PRG3 (Proteoglycan 3) in Homo sapiens

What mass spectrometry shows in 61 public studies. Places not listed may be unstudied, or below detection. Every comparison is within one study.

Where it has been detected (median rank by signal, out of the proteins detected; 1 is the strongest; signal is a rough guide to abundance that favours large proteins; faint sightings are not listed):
pelvis: no. 210 of 5400 (1 study)
proximal colon: no. 130 of 1600 (1 study)
distal colon: no. 150 of 1600 (1 study)
vertebra: no. 300 of 5700 (1 study)
blood neutrophils: no. 270 of 3900 (8 studies, middle half 130 to 1900)
vertebra bone marrow: no. 330 of 5400 (1 study)
vertebral bone: no. 100 of 360 (1 study)
terminal ileum: no. 210 of 1500 (1 study)
ileum: no. 350 of 3500 (1 study)
feces (microbial community with Homo sapiens): no. 140 of 550 (1 study)
ascending colon: no. 310 of 2300 (1 study)
leukocytes: no. 210 of 880 (1 study)
skull: no. 470 of 4200 (2 studies, 400 to 540)
pelvis bone marrow: no. 540 of 5500 (1 study)
appendix: no. 370 of 2000 (1 study)
rectal cancer: no. 520 of 4000 (1 study)
colon: no. 770 of 4400 (5 studies, 170 to 1600)
sputum: no. 680 of 2600 (1 study)
skull bone marrow: no. 900 of 4300 (1 study)
blood: no. 900 of 3400 (1 study)
drain fluid: no. 560 of 1100 (1 study)
head and neck squamous cell carcinoma tumor: no. 1900 of 9200 (1 study)
jejunal enterocytes: no. 1700 of 6200 (1 study)
esophagus: no. 1100 of 1900 (3 studies, 720 to 3400)
jejunal mucosa: no. 2000 of 6400 (1 study)
oral squamous cell carcinoma: no. 1800 of 4600 (1 study)
gastric tumor stroma: no. 1000 of 1500 (1 study)
urinary bladder: no. 1800 of 4600 (1 study)
colon mucosa: no. 1800 of 4100 (2 studies, 1700 to 1800)
colorectal tumor: no. 2200 of 6100 (3 studies, 1300 to 2600)
thoracic aorta: no. 2400 of 6800 (1 study)
bone marrow plasma cells: no. 2000 of 3900 (1 study)
kidney: no. 1800 of 2900 (1 study)
microglia: no. 2900 of 7200 (1 study)
fibroblastic foci: no. 1800 of 2700 (1 study)
lung tumor: no. 3200 of 6800 (2 studies, 2300 to 4100)
liver: no. 2800 of 5000 (4 studies, 2300 to 3300)
pancreatic tumor: no. 3700 of 8200 (2 studies, 3500 to 3900)
bronchoalveolar lavage fluid: no. 2800 of 4600 (1 study)
pancreatic stroma: no. 3300 of 5300 (1 study)
Burkitt lymphoma tumor: no. 3300 of 4900 (1 study)

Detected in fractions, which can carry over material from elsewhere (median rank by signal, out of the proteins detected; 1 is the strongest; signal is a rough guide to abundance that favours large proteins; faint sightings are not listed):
lung, insoluble fraction: no. 130 of 1400 (1 study)
red blood cells, membrane vesicles: no. 84 of 410 (1 study)

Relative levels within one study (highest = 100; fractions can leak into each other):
Kupffer cells 100
stromal vascular fraction 100, white adipose tissue 19

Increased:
eosinophilic esophagitis vs healthy control, in esophageal epithelial biopsies from adults: 4.2x (n=10)
ulcer edge vs paired non-involved tissue, in ileal biopsies from patients with Crohn's disease: 1.6x (n=8)
elexacaftor/tezacaftor/ivacaftor therapy (3 months) vs before therapy, in cystic fibrosis, in sputum of adults and adolescents: 3x (n=33)
ELX/TEZ/IVA treatment vs baseline before treatment, in sputum of people with cystic fibrosis: 4.1x (n=23)

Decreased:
iPSC 201B7 vs parental dermal fibroblasts, in human induced pluripotent stem cells 201B7 vs human dermal fibroblasts HDF1388 in culture: quantified only in Fibroblasts (n=3)
lung adenocarcinoma vs matched adjacent normal lung, in surgically resected lung tissue from lung adenocarcinoma patients: 2.4x (n=22)
blood frozen at -80 °C for 21 days vs fresh, extruded vesicles, in erythrocyte membrane vesicles extruded from ghosts of human donor erythrocytes: 16x (n=3)
postoperative leakage vs no leakage, day 3 after surgery, in postoperative abdominal drain fluid from patients after pancreatic surgery: 6.1x (n=14)

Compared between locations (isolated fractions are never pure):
whole adipose tissue vs stromal vascular fraction, in Homo sapiens: 5x lower (n=7)